Aminomethyltransferase (CG6415) in Drosophila melanogaster

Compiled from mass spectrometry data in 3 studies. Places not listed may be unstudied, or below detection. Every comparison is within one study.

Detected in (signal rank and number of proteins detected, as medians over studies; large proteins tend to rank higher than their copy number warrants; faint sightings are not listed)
- head	#1600 of 5300 (1 study)
- whole body	#1400 of 3100 (1 study)

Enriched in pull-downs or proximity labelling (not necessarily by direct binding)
- NeutrAvidin pull-downs of biotinylated proteins from fat body of Drosophila melanogaster larvae 6 h after wing imaginal disc ablation; Golgi Mgat2-TurboID vs cytosolic V5-TurboID labeling: 22x (n=3)
- NeutrAvidin pull-downs of biotinylated proteins from fat body of Drosophila melanogaster larvae 6 h after wing imaginal disc ablation; ER BirA*G3-ER vs cytosolic V5-TurboID labeling: 25x (n=3)
- NeutrAvidin pull-downs of biotinylated proteins from fat body of Drosophila melanogaster larvae 0 h after wing imaginal disc ablation; Golgi Mgat2-TurboID vs cytosolic V5-TurboID labeling: 5.8x (n=3)
- NeutrAvidin pull-downs of biotinylated proteins from fat body of Drosophila melanogaster larvae 0 h after wing imaginal disc ablation; ER BirA*G3-ER vs cytosolic V5-TurboID labeling: 9.8x (n=3)